**Apis mellifera Major royal jelly protein 3 (Mrjp3)**

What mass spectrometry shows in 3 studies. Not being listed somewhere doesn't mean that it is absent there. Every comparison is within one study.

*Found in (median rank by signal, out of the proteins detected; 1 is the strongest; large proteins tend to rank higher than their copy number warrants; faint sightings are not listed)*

- venom  rank 26 of 450 (1 study)
- antenna  rank 86 of 380 (1 study)
- whole body  rank 440 of 1700 (1 study)